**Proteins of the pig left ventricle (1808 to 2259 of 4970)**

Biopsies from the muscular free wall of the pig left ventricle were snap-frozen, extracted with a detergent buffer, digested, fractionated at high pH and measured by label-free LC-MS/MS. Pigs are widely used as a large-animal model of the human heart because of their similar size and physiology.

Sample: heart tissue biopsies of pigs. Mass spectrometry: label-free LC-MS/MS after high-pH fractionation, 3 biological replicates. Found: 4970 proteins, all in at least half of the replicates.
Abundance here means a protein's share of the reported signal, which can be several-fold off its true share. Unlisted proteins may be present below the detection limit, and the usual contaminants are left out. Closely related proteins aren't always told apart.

rank,symbol,protein,share (ppm)
1808,RBPMS,RNA binding protein with multiple splicing,40
1809,ABCB7,"ATP-binding cassette, sub-family B (MDR/TAP), member 7",40
1810,SPAG7,sperm associated antigen 7,40
1811,EIF4A3,Eukaryotic initiation factor 4A-III,40
1812,PHLDB1,,40
1813,SCARB2,"Sus scrofa scavenger receptor class B, member 2 (SCARB2), mRNA.",40
1814,ITGA6,"integrin, alpha 6",40
1815,GTF2I,general transcription factor IIi,40
1816,ACTL6A,actin-like 6A,40
1817,SDHC,"Succinate dehydrogenase cytochrome b560 subunit, mitochondrial",40
1818,FAM98A,"family with sequence similarity 98, member A",40
1819,RHOB,"Sus scrofa ras homolog gene family, member B (RHOB), mRNA.",40
1820,ENSSSCG00000025196,,40
1821,IPO7,importin 7,40
1822,EDC4,Uncharacterized protein,40
1823,CSE1L,exportin-2,40
1824,ENSSSCG00000030106,Uncharacterized protein,40
1825,CCDC6,coiled-coil domain containing 6,40
1826,CUL4A,cullin 4A,39
1827,LYRM1,LYR motif containing 1,39
1828,ENSSSCG00000030543,coactosin-like F-actin binding protein 1,39
1829,ENSSSCG00000023197,,39
1830,METAP1,methionyl aminopeptidase 1,39
1831,SERPINB9,"serpin peptidase inhibitor, clade B (ovalbumin), member 9",39
1832,ARHGEF2,Rho/Rac guanine nucleotide exchange factor (GEF) 2,39
1833,NEK9,NIMA-related kinase 9,39
1834,ANP32B,"acidic (leucine-rich) nuclear phosphoprotein 32 family, member B",39
1835,IGF2R,"Sus scrofa insulin-like growth factor 2 receptor (IGF2R), mRNA.",39
1836,DDX46,DEAD (Asp-Glu-Ala-Asp) box polypeptide 46,39
1837,TMOD3,"Sus scrofa tropomodulin 3 (ubiquitous) (TMOD3), mRNA.",39
1838,COPG1,"coatomer protein complex, subunit gamma 1",39
1839,ENSSSCG00000017816,Rab interacting lysosomal protein,39
1840,METAP1D,methionyl aminopeptidase type 1D (mitochondrial),39
1841,PRPF19,"Sus scrofa PRP19/PSO4 pre-mRNA processing factor 19 homolog (S. cerevisiae) (PRPF19), mRNA.",39
1842,MRPS6,mitochondrial ribosomal protein S6,39
1843,ENSSSCG00000026847,abhydrolase domain containing 14B,39
1844,MPP6,"membrane protein, palmitoylated 6 (MAGUK p55 subfamily member 6)",39
1845,AGK,acylglycerol kinase,39
1846,WARS2,Uncharacterized protein,39
1847,ENSSSCG00000028728,ribophorin II,39
1848,LCP2,lymphocyte cytosolic protein 2 (SH2 domain containing leukocyte protein of 76kDa),39
1849,ITGA1,"integrin, alpha 1",38
1850,CHMP5,charged multivesicular body protein 5,38
1851,ASPN,"Sus scrofa asporin (ASPN), mRNA.",38
1852,PHF6,PHD finger protein 6,38
1853,UBXN4,UBX domain protein 4,38
1854,ENSSSCG00000026204,chromosome 6 open reading frame 57,38
1855,LRRFIP2,leucine rich repeat (in FLII) interacting protein 2,38
1856,ENSSSCG00000024683,Uncharacterized protein,38
1857,GPC1,glypican 1,38
1858,DEK,DEK proto-oncogene,38
1859,PSMD5,Uncharacterized protein,38
1860,UBE2O,ubiquitin-conjugating enzyme E2O,38
1861,STX12,syntaxin 12,38
1862,ENSSSCG00000005135,Uncharacterized protein,38
1863,ENSSSCG00000007088,sorting nexin 5,38
1864,ENSSSCG00000030110,Uncharacterized protein,38
1865,CLCC1,Uncharacterized protein,38
1866,DDX58,"Sus scrofa DEAD (Asp-Glu-Ala-Asp) box polypeptide 58 (DDX58), mRNA.",38
1867,ERH,"Sus scrofa enhancer of rudimentary homolog (Drosophila) (ERH), mRNA.",38
1868,WDR77,WD repeat domain 77,38
1869,PGF-Rb,"platelet-derived growth factor receptor, beta polypeptide",38
1870,PCYT1A,"phosphate cytidylyltransferase 1, choline, alpha",38
1871,ESAM,Uncharacterized protein,38
1872,PPA2,Uncharacterized protein,38
1873,GMPS,,38
1874,AGO2,argonaute RISC catalytic component 2,38
1875,MAPKAPK3,"Sus scrofa mitogen-activated protein kinase-activated protein kinase 3 (MAPKAPK3), mRNA.",38
1876,ETF1,eukaryotic translation termination factor 1,38
1877,NRP1,Uncharacterized protein,38
1878,PAPSS2,3-phosphoadenosine 5-phosphosulfate synthase 2,37
1879,MTOR,Uncharacterized protein,37
1880,JPT2,"Sus scrofa hematological and neurological expressed 1-like (HN1L), mRNA.",37
1881,PLOD1,"procollagen-lysine, 2-oxoglutarate 5-dioxygenase 1",37
1882,ATG3,autophagy related 3,37
1883,CCS,Copper chaperone for superoxide dismutase,37
1884,LRRC40,leucine rich repeat containing 40,37
1885,SPG20,Uncharacterized protein,37
1886,PPP1R14C,"protein phosphatase 1, regulatory (inhibitor) subunit 14C",37
1887,ACOT4,acyl-CoA thioesterase 4,37
1888,EHHADH,"enoyl-CoA, hydratase/3-hydroxyacyl CoA dehydrogenase",37
1889,LARP1,Uncharacterized protein,37
1890,NEDD8-like,"neural precursor cell expressed, developmentally down-regulated 8",37
1891,ACLY,ATP citrate lyase,37
1892,SIRT3,"Sus scrofa sirtuin 3 (SIRT3), nuclear gene encoding mitochondrial protein, mRNA.",37
1893,ITGAV,"Sus scrofa integrin, alpha V (vitronectin receptor, alpha polypeptide, antigen CD51) (ITGAV), mRNA.",37
1894,CAPG,"capping protein (actin filament), gelsolin-like",37
1895,CARHSP1,"calcium regulated heat stable protein 1, 24kDa",37
1896,ENG,endoglin,37
1897,SNRPA,"Sus scrofa small nuclear ribonucleoprotein polypeptide A (SNRPA), mRNA.",37
1898,ENSSSCG00000022912,"5-nucleotidase, cytosolic IIIA",37
1899,RAD23A,RAD23 homolog A (S. cerevisiae),37
1900,MICAL1,"microtubule associated monooxygenase, calponin and LIM domain containing 1",37
1901,DCAKD,dephospho-CoA kinase domain containing,37
1902,ENSSSCG00000009036,"LSM6 homolog, U6 small nuclear RNA associated (S. cerevisiae)",37
1903,AIMP2,aminoacyl tRNA synthetase complex-interacting multifunctional protein 2,37
1904,SMYD2,SET and MYND domain containing 2,37
1905,AZGP1,"alpha-2-glycoprotein 1, zinc-binding",37
1906,ENSSSCG00000021045,leucine rich repeat containing 47,36
1907,ARMT1,chromosome 6 open reading frame 211,36
1908,C8A,"complement component 8, alpha polypeptide",36
1909,MAP3K5,Uncharacterized protein,36
1910,RALB,v-ral simian leukemia viral oncogene homolog B,36
1911,LMOD2,leiomodin 2 (cardiac),36
1912,YME1L1,YME1-like 1 ATPase,36
1913,TTR,"Sus scrofa transthyretin (TTR), mRNA.",36
1914,FSD2,fibronectin type III and SPRY domain containing 2,36
1915,USP28,ubiquitin specific peptidase 28,36
1916,ENSSSCG00000000166,transmembrane protein 263,36
1917,TCERG1,transcription elongation regulator 1,36
1918,ISG15,ISG15 ubiquitin-like modifier,36
1919,ANKS1A,ankyrin repeat and sterile alpha motif domain containing 1A,36
1920,SLC30A9,"Sus scrofa solute carrier family 30 (zinc transporter), member 9 (SLC30A9), mRNA.",36
1921,LYPLA2,lysophospholipase II,36
1922,PDLIM4,PDZ and LIM domain 4,36
1923,ENSSSCG00000004124,dystrotelin,36
1924,ENSSSCG00000015811,"pleckstrin homology domain containing, family A (phosphoinositide binding specific) member 2",36
1925,CHMP2A,charged multivesicular body protein 2A,36
1926,TNS3,tensin 3,36
1927,NUP153,nucleoporin 153kDa,36
1928,RPS27L,ribosomal protein S27-like,35
1929,MAP3K20,Uncharacterized protein,35
1930,HMBS,"Sus scrofa hydroxymethylbilane synthase (HMBS), mRNA.",35
1931,COQ4,"Ubiquinone biosynthesis protein COQ4 homolog, mitochondrial",35
1932,COX6A1,cytochrome c oxidase subunit VIa polypeptide 1,35
1933,FBL,fibrillarin,35
1934,KLKB1,"Sus scrofa kallikrein B, plasma (Fletcher factor) 1 (KLKB1), mRNA.",35
1935,CISD2,CDGSH iron sulfur domain 2,35
1936,RAI14,retinoic acid induced 14,35
1937,PA2G4,"proliferation-associated 2G4, 38kDa",35
1938,FKBP8,"FK506 binding protein 8, 38kDa",35
1939,HECTD1,HECT domain containing E3 ubiquitin protein ligase 1,35
1940,ZNFX1,Uncharacterized protein,35
1941,MRPS9,,35
1942,HNRNPH3,,35
1943,MRPL4,mitochondrial ribosomal protein L4,35
1944,PPP3CC,Serine/threonine-protein phosphatase,35
1945,MRPL18,mitochondrial ribosomal protein L18,35
1946,NUDT2,Bis(5'-nucleosyl)-tetraphosphatase [asymmetrical],35
1947,STX7,syntaxin 7,35
1948,ENSSSCG00000003261,Uncharacterized protein,35
1949,PCDH7,protocadherin 7,35
1950,ENSSSCG00000010401,Uncharacterized protein,35
1951,MAPT,microtubule-associated protein tau,35
1952,TMEM177,transmembrane protein 177,35
1953,POLR2B,"polymerase (RNA) II (DNA directed) polypeptide B, 140kDa",35
1954,SAE1,SUMO1 activating enzyme subunit 1,35
1955,MRPL10,mitochondrial ribosomal protein L10,35
1956,LIAS,lipoic acid synthetase,35
1957,STXBP3,syntaxin binding protein 3,34
1958,SPATS2L,"spermatogenesis associated, serine-rich 2-like",34
1959,SNAP23,"synaptosomal-associated protein, 23kDa",34
1960,EXOC2,exocyst complex component 2,34
1961,TCEA1,"transcription elongation factor A (SII), 1",34
1962,EIF2A,"eukaryotic translation initiation factor 2A, 65kDa",34
1963,STOM_tv1,stomatin,34
1964,PKIA,"protein kinase (cAMP-dependent, catalytic) inhibitor alpha",34
1965,PPP1R12A,"protein phosphatase 1, regulatory subunit 12A",34
1966,CAMKK2,"calcium/calmodulin-dependent protein kinase kinase 2, beta",34
1967,ENSSSCG00000010953,iron-sulfur cluster assembly 1,34
1968,ENSSSCG00000027377,Uncharacterized protein,34
1969,ENSSSCG00000016246,,34
1970,IKBKB,"inhibitor of kappa light polypeptide gene enhancer in B-cells, kinase beta",34
1971,HDGFL2,Uncharacterized protein,34
1972,AMIGO3,GDP-mannose pyrophosphorylase B,34
1973,UBR4,Uncharacterized protein,34
1974,DKC1,"dyskeratosis congenita 1, dyskerin",34
1975,CISD3,CDGSH iron sulfur domain 3,34
1976,EHD3,EH-domain containing 3,34
1977,SART3,squamous cell carcinoma antigen recognized by T cells 3,34
1978,ENSSSCG00000015964,Uncharacterized protein,34
1979,ENSSSCG00000005048,Uncharacterized protein,34
1980,NUP214,nucleoporin 214kDa,34
1981,CDC42BPB,CDC42 binding protein kinase beta (DMPK-like),33
1982,ENSSSCG00000006707,phosphodiesterase 4D interacting protein,33
1983,DNMT1,DNA (cytosine-5-)-methyltransferase 1,33
1984,MRPL47,mitochondrial ribosomal protein L47,33
1985,INPP4B,"inositol polyphosphate-4-phosphatase, type II, 105kDa",33
1986,CHTOP,"Sus scrofa chromatin target of PRMT1 (CHTOP), mRNA.",33
1987,ENSSSCG00000030658,"serpin peptidase inhibitor, clade F (alpha-2 antiplasmin, pigment epithelium derived factor), member 2",33
1988,ENSSSCG00000021317,Uncharacterized protein,33
1989,ENSSSCG00000016711,chromobox homolog 3,33
1990,ENSSSCG00000028100,Uncharacterized protein,33
1991,ENSSSCG00000009508,CDGSH iron sulfur domain 1,33
1992,CLIC2,chloride intracellular channel 2,33
1993,PFKFB2,"6-phosphofructo-2-kinase/fructose-2,6-biphosphatase 2",33
1994,TCAP,"Sus scrofa titin-cap (telethonin) (TCAP), mRNA.",33
1995,SCAMP3,secretory carrier membrane protein 3,33
1996,NAGK,N-acetylglucosamine kinase,33
1997,ENSSSCG00000027308,mitogen-activated protein kinase 12,33
1998,ARMC1,armadillo repeat containing 1,33
1999,MPP1,"membrane protein, palmitoylated 1, 55kDa",33
2000,ENSSSCG00000009908,TP53 regulated inhibitor of apoptosis 1,33
2001,ACACB,acetyl-CoA carboxylase beta,33
2002,ENSSSCG00000014265,LYR motif containing 7,33
2003,YKT6,YKT6 v-SNARE homolog (S. cerevisiae),33
2004,CIRBP,cold inducible RNA binding protein,33
2005,STAU1,staufen double-stranded RNA binding protein 1,33
2006,UBA6,ubiquitin-like modifier activating enzyme 6,33
2007,ENSSSCG00000025202,Uncharacterized protein,33
2008,FAAH,fatty acid amide hydrolase,33
2009,HMGA1,"Sus scrofa high mobility group AT-hook 1 (HMGA1), transcript variant 1, mRNA.",33
2010,EIF6,eukaryotic translation initiation factor 6,33
2011,CDK11B,,32
2012,MYCBP,,32
2013,ACYP1,"Sus scrofa acylphosphatase 1, erythrocyte (common) type (ACYP1), transcript variant 1, mRNA.",32
2014,OXA1L,oxidase (cytochrome c) assembly 1-like,32
2015,ENSSSCG00000021390,,32
2016,RALY,RALY heterogeneous nuclear ribonucleoprotein,32
2017,ENSSSCG00000004697,huntingtin interacting protein K,32
2018,ENSSSCG00000022176,Uncharacterized protein,32
2019,RUFY1,RUN and FYVE domain containing 1,32
2020,SCP2,podocan,32
2021,MAT2B,"methionine adenosyltransferase II, beta",32
2022,PIGY,PIGY upstream reading frame,32
2023,KIF13B,kinesin family member 13B,32
2024,PTGIS,prostaglandin I2 (prostacyclin) synthase,32
2025,MRPL49,mitochondrial ribosomal protein L49,32
2026,LIMS2,LIM and senescent cell antigen-like domains 2,32
2027,ENSA,endosulfine alpha,32
2028,EEF2K,eukaryotic elongation factor-2 kinase,32
2029,EFEMP1,"Sus scrofa EGF containing fibulin-like extracellular matrix protein 1 (EFEMP1), mRNA.",32
2030,MRPL17,mitochondrial ribosomal protein L17,32
2031,SUPV3L1,"suppressor of var1, 3-like 1 (S. cerevisiae)",32
2032,COPZ1,"coatomer protein complex, subunit zeta 1",32
2033,PHYH,phytanoyl-CoA 2-hydroxylase,32
2034,DAZAP1,DAZ associated protein 1,32
2035,MAPK3,mitogen-activated protein kinase 3,32
2036,DUSP28,dual specificity phosphatase 28,32
2037,CRKL,v-crk avian sarcoma virus CT10 oncogene homolog-like,32
2038,BLVRA,biliverdin reductase A,32
2039,FAM213A,"family with sequence similarity 213, member A",32
2040,MTHFD1,"methylenetetrahydrofolate dehydrogenase (NADP+ dependent) 1, methenyltetrahydrofolate cyclohydrolase, formyltetrahydrofolate synthetase",32
2041,RAD50,RAD50 homolog (S. cerevisiae),32
2042,SF3A3,"splicing factor 3a, subunit 3, 60kDa",32
2043,ENSSSCG00000013748,"growth arrest and DNA-damage-inducible, gamma interacting protein 1",32
2044,ATP1A2,"Sus scrofa ATPase, Na+/K+ transporting, alpha 2 polypeptide (ATP1A2), mRNA.",32
2045,SLC16A7,"solute carrier family 16 (monocarboxylate transporter), member 7",32
2046,ENSSSCG00000008172,phosducin-like 3,32
2047,ENSSSCG00000026140,S100 calcium binding protein B,32
2048,RPL26L1,ribosomal protein L26-like 1,32
2049,ENSSSCG00000014850,signal peptidase complex subunit 2 homolog (S. cerevisiae),32
2050,GATB,Uncharacterized protein,32
2051,EML4,echinoderm microtubule associated protein like 4,32
2052,ECHDC2,enoyl CoA hydratase domain containing 2,31
2053,APP,amyloid beta A4 protein,31
2054,STAT5A,"Sus scrofa signal transducer and activator of transcription 5A (STAT5A), mRNA.",31
2055,DNAJC3,"DnaJ (Hsp40) homolog, subfamily C, member 3",31
2056,MRPS2,mitochondrial ribosomal protein S2,31
2057,ENSSSCG00000023363,Uncharacterized protein,31
2058,BCAP29,B-cell receptor-associated protein 29,31
2059,ENSSSCG00000007826,Uncharacterized protein,31
2060,F13A1,Uncharacterized protein,31
2061,CYB5B,cytochrome b5 type B (outer mitochondrial membrane),31
2062,RPRD1B,regulation of nuclear pre-mRNA domain containing 1B,31
2063,ATP6V1F,"ATPase, H+ transporting, lysosomal 14kDa, V1 subunit F",31
2064,AP1B1,"adaptor-related protein complex 1, beta 1 subunit",31
2065,NUCKS1,nuclear casein kinase and cyclin-dependent kinase substrate 1,31
2066,PCSK1N,proprotein convertase subtilisin/kexin type 1 inhibitor,31
2067,ENSSSCG00000023600,mitochondrial ribosomal protein S25,31
2068,TNNT1,"Sus scrofa troponin T type 1 (skeletal, slow) (TNNT1), mRNA.",31
2069,ENSSSCG00000030568,"striatin, calmodulin binding protein 3",31
2070,ENSSSCG00000027883,,31
2071,HNMT,histamine N-methyltransferase,31
2072,ENSSSCG00000000560,LYR motif containing 5,31
2073,CYGB,cytoglobin,31
2074,RAB3GAP2,RAB3 GTPase activating protein subunit 2 (non-catalytic),31
2075,CLASP1,Uncharacterized protein,31
2076,ILF2,interleukin enhancer binding factor 2,31
2077,PLCD1,"phospholipase C, delta 1",31
2078,THRAP3,thyroid hormone receptor associated protein 3,31
2079,SYNJ2BP,synaptojanin 2 binding protein,31
2080,TRMT2A,tRNA methyltransferase 2 homolog A (S. cerevisiae),31
2081,ENPP1,ectonucleotide pyrophosphatase/phosphodiesterase 1,31
2082,TFAM,"Sus scrofa transcription factor A, mitochondrial (TFAM), nuclear gene encoding mitochondrial protein, mRNA.",31
2083,IST1,Uncharacterized protein,31
2084,NID1,,30
2085,TUBA3,Tubulin alpha-1B chain,30
2086,PPFIBP1,"PTPRF interacting protein, binding protein 1 (liprin beta 1)",30
2087,DARS2,"aspartyl-tRNA synthetase 2, mitochondrial",30
2088,GNA11,"Sus scrofa guanine nucleotide binding protein (G protein), alpha 11 (Gq class) (GNA11), mRNA.",30
2089,ENSSSCG00000010850,enabled homolog (Drosophila),30
2090,DIS3L2,DIS3-like exonuclease 2,30
2091,RBM4,RNA binding motif protein 4,30
2092,PLGRKT,"plasminogen receptor, C-terminal lysine transmembrane protein",30
2093,ENSSSCG00000026521,Uncharacterized protein,30
2094,SEC61B,Sec61 beta subunit,30
2095,SPRYD4,Uncharacterized protein,30
2096,ENSSSCG00000025241,leucine zipper and CTNNBIP1 domain containing,30
2097,COLGALT1,Glycosyltransferase 25 domain containing 1,30
2098,PRKDC,,30
2099,OXSM,"3-oxoacyl-ACP synthase, mitochondrial",30
2100,LAMP1,lysosomal-associated membrane protein 1,30
2101,CARM1,coactivator-associated arginine methyltransferase 1,30
2102,LSM2,"Sus scrofa LSM2 homolog, U6 small nuclear RNA associated (S. cerevisiae) (LSM2), mRNA.",30
2103,ENSSSCG00000009859,tescalcin,30
2104,ATXN2L,ataxin 2-like,30
2105,GOLGA2,Uncharacterized protein,30
2106,SRP72,signal recognition particle 72kDa,30
2107,ENSSSCG00000029150,frataxin,30
2108,DCAF8,"Sus scrofa DDB1 and CUL4 associated factor 8 (DCAF8), mRNA.",30
2109,RPL37,ribosomal protein L37,30
2110,TNPO1,transportin 1,29
2111,NDUFAF5,"NADH dehydrogenase (ubiquinone) complex I, assembly factor 5",29
2112,CDK5,"Sus scrofa cyclin-dependent kinase 5 (LOC733700), mRNA.",29
2113,RPS6KA3,"ribosomal protein S6 kinase, 90kDa, polypeptide 3",29
2114,USP47,Uncharacterized protein,29
2115,MTFR1L,mitochondrial fission regulator 1-like,29
2116,KPNA6,Importin subunit alpha,29
2117,SEC24C,SEC24 family member C,29
2118,ENSSSCG00000029120,Uncharacterized protein,29
2119,CLASP2,cytoplasmic linker associated protein 2,29
2120,PITPNM2,"phosphatidylinositol transfer protein, membrane-associated 2",29
2121,ENSSSCG00000025544,Uncharacterized protein,29
2122,KLC4,kinesin light chain 4,29
2123,RAB8A,"RAB8A, member RAS oncogene family",29
2124,LIMD1,,29
2125,DHFR,"Sus scrofa dihydrofolate reductase (DHFR), mRNA.",29
2126,SEPHS1,,29
2127,PPP3CB,"protein phosphatase 3, catalytic subunit, beta isozyme",29
2128,PBDC1,polysaccharide biosynthesis domain containing 1,29
2129,SRSF6,"Sus scrofa serine/arginine-rich splicing factor 6 (SRSF6), mRNA.",29
2130,TRA2B,transformer 2 beta homolog (Drosophila),29
2131,AGO3,argonaute RISC catalytic component 1,29
2132,ERLIN2,ER lipid raft associated 2,29
2133,TATDN1,TatD DNase domain containing 1,29
2134,DCUN1D1,"DCN1, defective in cullin neddylation 1, domain containing 1",28
2135,CAB39,Uncharacterized protein,28
2136,MICALL1,MICAL-like 1,28
2137,VPS45,vacuolar protein sorting 45 homolog (S. cerevisiae),28
2138,ENSSSCG00000026064,"LSM5 homolog, U6 small nuclear RNA associated (S. cerevisiae)",28
2139,PCBD1,pterin-4 alpha-carbinolamine dehydratase/dimerization cofactor of hepatocyte nuclear factor 1 alpha,28
2140,NECTIN2,"Sus scrofa poliovirus receptor related 2 (PRR2), mRNA.",28
2141,ENSSSCG00000029795,Uncharacterized protein,28
2142,ENSSSCG00000013720,Lysosomal alpha-mannosidase,28
2143,PABPN1,,28
2144,ZC3H15,zinc finger CCCH-type containing 15,28
2145,HNRPDL,heterogeneous nuclear ribonucleoprotein D-like,28
2146,CTAGE5,Uncharacterized protein,28
2147,GK,glycerol kinase,28
2148,SAFB,scaffold attachment factor B,28
2149,BIN1,bridging integrator 1,28
2150,DDX42,DEAD (Asp-Glu-Ala-Asp) box helicase 42,28
2151,RILPL1,Rab interacting lysosomal protein-like 1,28
2152,LDHD,lactate dehydrogenase D,28
2153,POFUT1,"Sus scrofa protein O-fucosyltransferase 1 (POFUT1), mRNA.",28
2154,ENSSSCG00000001066,RNA binding motif protein 24,28
2155,CACNB2,"calcium channel, voltage-dependent, beta 2 subunit",28
2156,THBS4,,28
2157,NPLOC4,nuclear protein localization 4 homolog (S. cerevisiae),28
2158,RBM8A,RNA binding motif protein 8A,28
2159,AKT1S1,AKT1 substrate 1 (proline-rich),28
2160,NUP98,nucleoporin 98kDa,28
2161,MRPS10,mitochondrial ribosomal protein S10,28
2162,EIF2B2,"eukaryotic translation initiation factor 2B, subunit 2 beta, 39kDa",28
2163,LRRC39,leucine rich repeat containing 39,28
2164,SNRPA1,small nuclear ribonucleoprotein polypeptide A,28
2165,TTC38,tetratricopeptide repeat domain 38,28
2166,C9,complement component 9,28
2167,COPB1,"Sus scrofa coatomer protein complex, subunit beta 1 (COPB1), mRNA.",28
2168,ENSSSCG00000001799,Uncharacterized protein,27
2169,HOMER2,homer homolog 2 (Drosophila),27
2170,ENSSSCG00000017796,Uncharacterized protein,27
2171,MAP1LC3A,"Sus scrofa microtubule-associated protein 1 light chain 3 alpha (MAP1LC3A), mRNA.",27
2172,ARFGAP2,"Sus scrofa ADP-ribosylation factor GTPase activating protein 2 (ARFGAP2), mRNA.",27
2173,ENSSSCG00000007459,CSE1 chromosome segregation 1-like (yeast),27
2174,SMTNL2,smoothelin-like 2,27
2175,SCLY,selenocysteine lyase,27
2176,MCFD2,multiple coagulation factor deficiency 2,27
2177,MGEA5,meningioma expressed antigen 5 (hyaluronidase),27
2178,LSM3,,27
2179,MRPS11,mitochondrial ribosomal protein S11,27
2180,ENSSSCG00000007944,Coronin,27
2181,AGFG2,ArfGAP with FG repeats 2,27
2182,PLOD3,"procollagen-lysine, 2-oxoglutarate 5-dioxygenase 3",27
2183,NUDCD3,NudC domain containing 3,27
2184,TCOF1,Treacher Collins-Franceschetti syndrome 1,27
2185,ABCB8,"ATP-binding cassette, sub-family B (MDR/TAP), member 8",27
2186,PDIA5,"protein disulfide isomerase family A, member 5",27
2187,THBS1,"Sus scrofa thrombospondin 1 (THBS1), mRNA.",27
2188,ENSSSCG00000001696,mitochondrial ribosomal protein L14,27
2189,RHOT1,ras homolog family member T1,27
2190,C5H12orf57,chromosome 12 open reading frame 57,27
2191,GSTM3,glutathione S-transferase mu 3 (brain),27
2192,ARHGAP35,Rho GTPase activating protein 35,27
2193,HTATSF1,HIV-1 Tat specific factor 1,27
2194,ENSSSCG00000026393,mitochondrial ribosomal protein S15,27
2195,ECM1,extracellular matrix protein 1,27
2196,SGPL1,sphingosine-1-phosphate lyase 1,27
2197,MAP1A,microtubule-associated protein 1A,27
2198,ABHD6,abhydrolase domain containing 6,27
2199,NUB1,negative regulator of ubiquitin-like proteins 1,27
2200,SLC25A46,"Solute carrier family 25, member 46",27
2201,SRPRA,Signal recognition particle receptor subunit alpha,27
2202,RGN,"Sus scrofa regucalcin (senescence marker protein-30) (RGN), mRNA.",27
2203,MRPL21,mitochondrial ribosomal protein L21,27
2204,PARS2,"prolyl-tRNA synthetase 2, mitochondrial (putative)",27
2205,ENSSSCG00000011842,Uncharacterized protein,27
2206,LOC780416,ubiquitin-conjugating enzyme E2K,27
2207,LACTB,"lactamase, beta",27
2208,IARS,Uncharacterized protein,27
2209,ENSSSCG00000005977,transmembrane protein 65,27
2210,QSOX1,quiescin Q6 sulfhydryl oxidase 1,27
2211,SEC23IP,,26
2212,ENSSSCG00000015597,neudesin neurotrophic factor,26
2213,PRPSAP1,phosphoribosyl pyrophosphate synthetase-associated protein 1,26
2214,EMILIN2,elastin microfibril interfacer 2,26
2215,DEDD,nitrilase 1,26
2216,MYLK,myosin light chain kinase,26
2217,COL3A1,"collagen, type III, alpha 1",26
2218,ENSSSCG00000030092,Uncharacterized protein,26
2219,MRPL19,mitochondrial ribosomal protein L19,26
2220,CAPZA1,"capping protein (actin filament) muscle Z-line, alpha 1",26
2221,ILKAP,Uncharacterized protein,26
2222,MRE11,MRE11 meiotic recombination 11 homolog A (S. cerevisiae),26
2223,NRBP1,nuclear receptor binding protein 1,26
2224,ENSSSCG00000011062,,26
2225,SAR1B,"Sus scrofa SAR1 homolog B (S. cerevisiae) (SAR1B), mRNA.",26
2226,FBXO40,F-box protein 40,26
2227,ENSSSCG00000011466,"Sus scrofa ADP-ribosylation factor 4 (ARF4), mRNA.",26
2228,P4HA2,"prolyl 4-hydroxylase, alpha polypeptide II",26
2229,SLC25A24,"Sus scrofa calcium-binding mitochondrial carrier protein SCaMC-1-like (SCAMC-1), nuclear gene encoding mitochondrial protein, mRNA.",26
2230,PARVB,"parvin, beta",26
2231,GAPVD1,GTPase activating protein and VPS9 domains 1,26
2232,PALLD,"palladin, cytoskeletal associated protein",26
2233,STAT5B,"Sus scrofa signal transducer and activator of transcription 5B (STAT5B), mRNA.",26
2234,SEC13,SEC13 homolog (S. cerevisiae),26
2235,ENSSSCG00000000572,cytidine monophosphate N-acetylneuraminic acid synthetase,26
2236,EPS15,epidermal growth factor receptor pathway substrate 15,26
2237,PML,promyelocytic leukemia,26
2238,NOMO1,Uncharacterized protein,26
2239,ARFIP1,ADP-ribosylation factor interacting protein 1,25
2240,PTGFRN,,25
2241,NPTN,neuroplastin,25
2242,CD14,"Sus scrofa CD14 molecule (CD14), mRNA.",25
2243,HSPH1,"Sus scrofa heat shock 105kDa/110kDa protein 1 (HSPH1), mRNA.",25
2244,PODXL,podocalyxin-like,25
2245,WDR5,WD repeat domain 5,25
2246,SNRPF,small nuclear ribonucleoprotein polypeptide F,25
2247,TNS2,,25
2248,ZNF207,zinc finger protein 207,25
2249,RAB5C,"RAB5C, member RAS oncogene family",25
2250,WASF2,"WAS protein family, member 2",25
2251,ENSSSCG00000029603,Uncharacterized protein,25
2252,MAP2K4,mitogen-activated protein kinase kinase 4,25
2253,PSIP1,PC4 and SFRS1 interacting protein 1,25
2254,BICD2,Uncharacterized protein,25
2255,SNU13,NHP2 non-histone chromosome protein 2-like 1 (S. cerevisiae),25
2256,GLS,glutaminase,25
2257,ENSSSCG00000011565,"BRICK1, SCAR/WAVE actin-nucleating complex subunit",25
2258,DNPH1,Uncharacterized protein,25
2259,TXNDC9,thioredoxin domain containing 9,25